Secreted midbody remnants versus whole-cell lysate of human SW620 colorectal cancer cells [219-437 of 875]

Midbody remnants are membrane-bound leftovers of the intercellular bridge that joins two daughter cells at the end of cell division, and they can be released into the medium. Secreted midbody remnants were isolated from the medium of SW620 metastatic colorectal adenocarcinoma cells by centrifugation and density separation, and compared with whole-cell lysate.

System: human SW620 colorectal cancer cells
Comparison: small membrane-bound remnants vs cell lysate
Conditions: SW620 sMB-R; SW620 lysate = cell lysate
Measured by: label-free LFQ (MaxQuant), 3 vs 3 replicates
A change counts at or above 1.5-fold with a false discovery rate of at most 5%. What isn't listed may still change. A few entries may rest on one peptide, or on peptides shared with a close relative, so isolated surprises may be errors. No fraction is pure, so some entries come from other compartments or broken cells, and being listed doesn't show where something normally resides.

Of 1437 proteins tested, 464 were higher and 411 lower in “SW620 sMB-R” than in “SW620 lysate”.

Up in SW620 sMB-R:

| gene name | protein | fold | consistent replicates |
| --- | --- | --- | --- |
| FLOT1 | Flotillin-1 | 7.2x | 3/3 |
| CNP | 2',3'-cyclic-nucleotide 3'-phosphodiesterase | 7x | 3/3 |
| MARCKSL1 | MARCKS-related protein | 6.9x | 3/3 |
| ACSL4 | Long-chain-fatty-acid--CoA ligase 4 | 6.7x | 3/3 |
| SLC16A3 | Monocarboxylate transporter 4 | 6.6x | 3/3 |
| GNAI2 | Guanine nucleotide-binding protein G(i) subunit alpha-2 | 6.5x | 3/3 |
| PPFIBP1 | Liprin-beta-1 | 6.4x | 3/3 |
| TWF1 | Twinfilin-1 | 6.2x | 3/3 |
| STRA6 | Stimulated by retinoic acid gene 6 protein homolog | 6.2x | 3/3 |
| IQGAP1 | Ras GTPase-activating-like protein IQGAP1 | 6.1x | 3/3 |
| PALS2 | Protein PALS2 | 6x | 3/3 |
| WASF2 | Actin-binding protein WASF2 | 6x | 3/3 |
| SLC38A2 | Sodium-coupled neutral amino acid symporter 2 | 5.9x | 3/3 |
| ATP1B3 | Sodium/potassium-transporting ATPase subunit beta-3 | 5.9x | 3/3 |
| ATP1A1 | Sodium/potassium-transporting ATPase subunit alpha-1 | 5.9x | 3/3 |
| GIPC1 | PDZ domain-containing protein GIPC1 | 5.9x | 3/3 |
| DNM2 | Dynamin-2 | 5.4x | 3/3 |
| KRAS | GTPase KRas | 5.4x | 3/3 |
| SEPTIN2 | Septin-2 | 5.3x | 3/3 |
| CRABP2 | Cellular retinoic acid-binding protein 2 | 5.3x | 3/3 |
| CTNND1 | Catenin delta-1 | 5.2x | 3/3 |
| RALA | Ras-related protein Ral-A | 5.2x | 3/3 |
| LARS1 | Leucine--tRNA ligase, cytoplasmic | 5x | 3/3 |
| ASS1 | Argininosuccinate synthase | 5x | 3/3 |
| ACTR2 | Actin-related protein 2 | 4.9x | 3/3 |
| ARPC1B | Actin-related protein 2/3 complex subunit 1B | 4.8x | 3/3 |
| CAMK2D | Calcium/calmodulin-dependent protein kinase (CaM kinase) II delta, isoform CRA_e (Calcium/calmodulin-dependent protein kinase type II subunit delta) | 4.8x | 3/3 |
| ACAT2 | Acetyl-CoA acetyltransferase, cytosolic | 4.8x | 3/3 |
| SLC3A2 | 4F2 cell-surface antigen heavy chain | 4.7x | 3/3 |
| RHOG | Rho-related GTP-binding protein RhoG | 4.7x | 3/3 |
| AP2A2 | AP-2 complex subunit alpha-2 | 4.6x | 3/3 |
| ACTR3 | Actin-related protein 3 | 4.6x | 3/3 |
| SLC1A5 | Neutral amino acid transporter B(0) | 4.6x | 3/3 |
| MARCKS | Myristoylated alanine-rich C-kinase substrate | 4.6x | 3/3 |
| S100A16 | Protein S100-A16 | 4.6x | 3/3 |
| DOCK7 | Dedicator of cytokinesis protein 7 | 4.5x | 3/3 |
| PARVA | Alpha-parvin (Parvin, alpha, isoform CRA_c) | 4.5x | 3/3 |
| PACSIN2 | Protein kinase C and casein kinase substrate in neurons protein 2 | 4.4x | 3/3 |
| DBNL | Drebrin-like protein | 4.3x | 3/3 |
| RRAS2 | Ras-related protein R-Ras2 | 4.3x | 3/3 |
| PLS1 | Plastin-1 | 4.3x | 3/3 |
| DNAJC5 | DnaJ homolog subfamily C member 5 | 4.3x | 3/3 |
| NHERF1 | Na(+)/H(+) exchange regulatory cofactor NHE-RF1 | 4.2x | 3/3 |
| MYH10 | Myosin-10 | 4.2x | 3/3 |
| MISP | Mitotic interactor and substrate of PLK1 | 4.2x | 3/3 |
| CLIC4 | Chloride intracellular channel protein 4 | 4.2x | 3/3 |
| PTK7 | Inactive tyrosine-protein kinase 7 | 4.1x | 3/3 |
| CAPG | Macrophage-capping protein | 4.1x | 3/3 |
| RAP1B | Ras-related protein Rap-1b | 4.1x | 3/3 |
| TGFBI | Transforming growth factor-beta-induced protein ig-h3 | 4.1x | 3/3 |
| CTNNA2 | Catenin alpha-2 | 4x | 3/3 |
| JUP | Junction plakoglobin | 3.9x | 3/3 |
| FLNB | Filamin-B | 3.9x | 3/3 |
| CORO1C | Coronin-1C | 3.9x | 3/3 |
| SLC7A5 | Large neutral amino acids transporter small subunit 1 | 3.9x | 3/3 |

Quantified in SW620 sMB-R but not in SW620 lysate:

| symbol | name | replicates detected |
| --- | --- | --- |
| EXOC4 | Exocyst complex component 4 | 3/3 |
| DNM1 | Dynamin-1 | 3/3 |
| TPM2 | Tropomyosin beta chain | 3/3 |
| CEP55 | Centrosomal protein of 55 kDa | 3/3 |
| ACY1 | Aminoacylase-1 | 3/3 |
| INPP5D | Phosphatidylinositol 3,4,5-trisphosphate 5-phosphatase 1 | 3/3 |
| MME | Neprilysin | 3/3 |
| COL18A1 | Collagen alpha-1(XVIII) chain | 3/3 |
| SLK | STE20-like serine/threonine-protein kinase | 3/3 |
| ANO6 | Anoctamin-6 | 3/3 |
| MAP1B | Microtubule-associated protein 1B | 3/3 |
| EEPD1 | Endonuclease/exonuclease/phosphatase family domain-containing protein 1 | 3/3 |
| RAP1A | Ras-related protein Rap-1A | 3/3 |
| CYFIP2 | Cytoplasmic FMR1-interacting protein 2 | 3/3 |
| ABI2 | Abl interactor 2 | 3/3 |
| LYN | Tyrosine-protein kinase Lyn | 3/3 |
| SNTB1 | Beta-1-syntrophin | 3/3 |
| STXBP1 | Syntaxin-binding protein 1 | 3/3 |
| BRK1 | Protein BRICK1 | 3/3 |
| MPP7 | MAGUK p55 subfamily member 7 | 3/3 |
| IQGAP3 | Ras GTPase-activating-like protein IQGAP3 | 3/3 |
| CUL5 | Cullin-5 | 3/3 |
| CEACAM1 | Cell adhesion molecule CEACAM1 | 3/3 |
| ST14 | Suppressor of tumorigenicity 14 protein | 3/3 |
| PLEK2 | Pleckstrin-2 | 3/3 |
| TNFRSF10B | Tumor necrosis factor receptor superfamily member 10B | 3/3 |
| SLC38A5 | Sodium-coupled neutral amino acid transporter 5 | 3/3 |
| S100A14 | Protein S100-A14 | 3/3 |
| RIPOR1 | Rho family-interacting cell polarization regulator 1 | 3/3 |
| ARHGAP12 | ARHGAP12 protein (Rho GTPase-activating protein 12) | 3/3 |
| SLC1A4 | Neutral amino acid transporter A | 3/3 |
| CIB1 | Calcium and integrin-binding protein 1 | 3/3 |
| ABCC1 | Multidrug resistance-associated protein 1 | 3/3 |
| PLOD3 | Multifunctional procollagen lysine hydroxylase and glycosyltransferase LH3 | 3/3 |
| SHCBP1 | SHC SH2 domain-binding protein 1 | 3/3 |
| CLDND1 | Claudin domain-containing protein 1 | 3/3 |
| AP2A1 | AP-2 complex subunit alpha-1 | 3/3 |
| PRAG1 | Inactive tyrosine-protein kinase PRAG1 | 3/3 |
| LRRC1 | Leucine-rich repeat-containing protein 1 | 3/3 |
| SARG | Specifically androgen-regulated gene protein | 3/3 |
| PCSK9 | Proprotein convertase subtilisin/kexin type 9 | 3/3 |
| SCARB1 | SCARB1 protein (Scavenger receptor class B member 1) | 3/3 |
| ABR | Active breakpoint cluster region-related protein | 3/3 |
| EPB41L5 | Band 4.1-like protein 5 | 3/3 |
| FGD5 | FYVE, RhoGEF and PH domain-containing protein 5 | 3/3 |
| ACTN4 | Alpha-actinin-4 | 3/3 |
| HSPG2 | Basement membrane-specific heparan sulfate proteoglycan core protein | 3/3 |
| GDI1 | Rab GDP dissociation inhibitor alpha | 3/3 |
| AP2S1 | AP-2 complex subunit sigma | 3/3 |
| RHOC | Rho-related GTP-binding protein RhoC | 3/3 |
| CORO7 | Coronin-7 | 3/3 |
| CSNK1G3 | Casein kinase I isoform gamma-3 | 3/3 |
| PLXNB1 | Plexin-B1 | 3/3 |
| TRIM29 | Tripartite motif-containing protein 29 | 3/3 |

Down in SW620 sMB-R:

| gene name | protein name | fold | consistent replicates |
| --- | --- | --- | --- |
| H1-2 | Histone H1.2 | 7.9x | 2/2 |
| TALDO1 | Transaldolase | 7.7x | 3/3 |
| DHX9 | ATP-dependent RNA helicase A | 7.7x | 3/3 |
| HSPA9 | Stress-70 protein, mitochondrial | 7.6x | 3/3 |
| ATP5F1A | ATP synthase F(1) complex subunit alpha, mitochondrial | 7.4x | 3/3 |
| ERH | Enhancer of rudimentary homolog | 7.2x | 2/2 |
| HSPD1 | 60 kDa heat shock protein, mitochondrial | 7x | 3/3 |
| HDGF | Hepatoma-derived growth factor | 6.9x | 3/3 |
| YBX1 | Y-box-binding protein 1 | 6.8x | 3/3 |
| NUDT21 | Cleavage and polyadenylation specificity factor subunit 5 | 6.8x | 3/3 |
| SLC25A5 | ADP/ATP translocase 2 | 6.7x | 3/3 |
| ILF3 | Interleukin enhancer-binding factor 3 | 6.6x | 3/3 |
| PRPF19 | Pre-mRNA-processing factor 19 | 6.5x | 3/3 |
| RBBP4 | Histone-binding protein RBBP4 | 6.4x | 3/3 |
| HNRNPC | Heterogeneous nuclear ribonucleoproteins C1/C2 | 6.4x | 3/3 |
| RALY | RNA-binding protein Raly | 6.3x | 3/3 |
| EIF4A3 | Eukaryotic initiation factor 4A-III | 6.2x | 3/3 |
| SERBP1 | SERPINE1 mRNA-binding protein 1 | 6.2x | 2/2 |
| CYCS | Cytochrome c | 6.2x | 3/3 |
| SDHA | Succinate dehydrogenase [ubiquinone] flavoprotein subunit, mitochondrial | 6.2x | 2/2 |
| KRT18 | Keratin, type I cytoskeletal 18 | 6.1x | 3/3 |
| SNRPD2 | Small nuclear ribonucleoprotein Sm D2 | 6.1x | 3/3 |
| CCAR2 | Cell cycle and apoptosis regulator protein 2 | 6.1x | 3/3 |
| HNRNPAB | Heterogeneous nuclear ribonucleoprotein A/B | 6x | 3/3 |
| BTF3 | Transcription factor BTF3 | 6x | 3/3 |
| ELAVL1 | ELAV-like protein 1 | 6x | 2/2 |
| CDK6 | Cyclin-dependent kinase 6 | 5.9x | 2/2 |
| SNRPD3 | Small nuclear ribonucleoprotein Sm D3 | 5.8x | 2/2 |
| ALDH2 | Aldehyde dehydrogenase, mitochondrial | 5.8x | 2/2 |
| PCNA | Proliferating cell nuclear antigen | 5.6x | 3/3 |
| HNRNPR | Heterogeneous nuclear ribonucleoprotein R | 5.5x | 3/3 |
| OAT | Ornithine aminotransferase, mitochondrial | 5.4x | 3/3 |
| PRMT1 | Protein arginine N-methyltransferase 1 | 5.3x | 3/3 |
| ATP5PO | ATP synthase peripheral stalk subunit OSCP, mitochondrial | 5.2x | 2/2 |
| HNRNPF | Heterogeneous nuclear ribonucleoprotein F | 5.1x | 3/3 |
| DHX15 | ATP-dependent RNA helicase DHX15 | 5x | 3/3 |
| ATP5F1B | ATP synthase F(1) complex subunit beta, mitochondrial | 5x | 3/3 |
| RBM8A | RNA-binding protein 8A | 5x | 2/2 |
| EIF4B | Eukaryotic translation initiation factor 4B | 5x | 3/3 |
| DLD | Dihydrolipoyl dehydrogenase, mitochondrial | 4.9x | 2/2 |
| EWSR1 | RNA-binding protein EWS | 4.9x | 3/3 |
| SLC25A6 | ADP/ATP translocase 3 | 4.9x | 3/3 |
| G3BP1 | Ras GTPase-activating protein-binding protein 1 | 4.8x | 3/3 |
| ATP5PB | ATP synthase peripheral stalk subunit b, mitochondrial | 4.7x | 2/2 |
| H2BC21 | Histone H2B type 2-E | 4.7x | 3/3 |
| DLST | Dihydrolipoyllysine-residue succinyltransferase component of 2-oxoglutarate dehydrogenase complex, mitochondrial | 4.6x | 2/2 |
| FH | Fumarate hydratase, mitochondrial | 4.6x | 3/3 |
| HNRNPL | Heterogeneous nuclear ribonucleoprotein L | 4.5x | 3/3 |
| ACADVL | Very long-chain specific acyl-CoA dehydrogenase, mitochondrial | 4.5x | 3/3 |
| H3C1 | Histone H3.1 | 4.5x | 3/3 |
| API5 | Apoptosis inhibitor 5 | 4.5x | 2/2 |
| HNRNPH1 | Heterogeneous nuclear ribonucleoprotein H | 4.5x | 3/3 |
| XRCC5 | X-ray repair cross-complementing protein 5 | 4.4x | 3/3 |
| ILF2 | Interleukin enhancer-binding factor 2 (cDNA FLJ51660, highly similar to Interleukin enhancer-binding factor 2) | 4.4x | 3/3 |
| PTBP1 | Polypyrimidine tract-binding protein 1 | 4.4x | 3/3 |

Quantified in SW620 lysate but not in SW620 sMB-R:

| gene | protein | replicates detected |
| --- | --- | --- |
| IRF2BP2 | Interferon regulatory factor 2-binding protein 2 | 3/3 |
| CDV3 | Protein CDV3 homolog | 3/3 |
| LBR | Delta(14)-sterol reductase LBR | 3/3 |
| MTA2 | Metastasis-associated protein MTA2 | 3/3 |
| NUP155 | Nuclear pore complex protein Nup155 | 3/3 |
| CPT1A | Carnitine O-palmitoyltransferase 1, liver isoform | 3/3 |
| NDUFS3 | NADH dehydrogenase [ubiquinone] iron-sulfur protein 3, mitochondrial | 3/3 |
| ZNF207 | BUB3-interacting and GLEBS motif-containing protein ZNF207 | 3/3 |
| DDX18 | ATP-dependent RNA helicase DDX18 | 3/3 |
| PES1 | Pescadillo homolog | 3/3 |
| DNMT1 | DNA (cytosine-5)-methyltransferase 1 | 3/3 |
| MRPS34 | 28S ribosomal protein S34, mitochondrial | 3/3 |
| DTYMK | Thymidylate kinase | 3/3 |
| UBXN1 | UBX domain-containing protein 1 | 3/3 |
| CHCHD2 | Coiled-coil-helix-coiled-coil-helix domain-containing protein 2 | 3/3 |
| TOMM70 | Mitochondrial import receptor subunit TOM70 | 3/3 |
| CBX1 | Chromobox protein homolog 1 | 3/3 |
| GNL3 | Guanine nucleotide-binding protein-like 3 | 3/3 |
| MACROH2A2 | Core histone macro-H2A.2 | 3/3 |
| H1-0 | Histone H1.0 | 3/3 |
| THOP1 | Thimet oligopeptidase | 3/3 |
| PRPF6 | Pre-mRNA-processing factor 6 | 3/3 |
| RPRD1B | Regulation of nuclear pre-mRNA domain-containing protein 1B | 3/3 |
| U2SURP | U2 snRNP-associated SURP motif-containing protein | 3/3 |
| MSH6 | DNA mismatch repair protein Msh6 | 3/3 |
| NIFK | MKI67 FHA domain-interacting nucleolar phosphoprotein | 3/3 |
| CDC5L | Cell division cycle 5-like protein | 3/3 |
| RBM4 | RNA-binding protein 4 | 3/3 |
| CAST | Calpastatin | 3/3 |
| SRRM1 | Serine/arginine repetitive matrix protein 1 | 3/3 |
| ATP5L | ATP synthase subunit g, mitochondrial | 3/3 |
| DNAJC8 | DnaJ homolog subfamily C member 8 | 3/3 |
| SMARCA4 | SMARCA4 isoform 2 | 3/3 |
| MYDGF | Myeloid-derived growth factor | 3/3 |
| SYNE1 | Nesprin-1 | 3/3 |
| PDS5A | Sister chromatid cohesion protein PDS5 homolog A | 3/3 |
| MRPS22 | 28S ribosomal protein S22, mitochondrial | 3/3 |
| SDHB | Succinate dehydrogenase [ubiquinone] iron-sulfur subunit, mitochondrial | 3/3 |
| ITPR2 | Inositol 1,4,5-trisphosphate-gated calcium channel ITPR2 | 3/3 |
| SMC3 | Structural maintenance of chromosomes protein 3 | 3/3 |
| NDUFA8 | NADH dehydrogenase [ubiquinone] 1 alpha subcomplex subunit 8 | 3/3 |
| CAVIN1 | Caveolae-associated protein 1 | 3/3 |
| CPSF7 | Cleavage and polyadenylation-specificity factor subunit 7 | 3/3 |
| RANBP2 | E3 SUMO-protein ligase RanBP2 | 3/3 |
| DENR | Density-regulated protein | 3/3 |
| FTSJ3 | pre-rRNA 2'-O-ribose RNA methyltransferase FTSJ3 | 3/3 |
| DECR1 | 2,4-dienoyl-CoA reductase [(3E)-enoyl-CoA-producing], mitochondrial | 3/3 |
| GTPBP4 | GTP-binding protein 4 | 3/3 |
| SRP9 | Signal recognition particle 9 kDa protein | 3/3 |
| NDUFV2 | NADH dehydrogenase [ubiquinone] flavoprotein 2, mitochondrial | 3/3 |
| PSIP1 | PC4 and SFRS1-interacting protein | 3/3 |
| TIMM50 | Mitochondrial import inner membrane translocase subunit TIM50 | 3/3 |
| CFDP1 | Craniofacial development protein 1 | 3/3 |
| SMC4 | Structural maintenance of chromosomes protein | 3/3 |
| C7orf50 | Cholesin | 3/3 |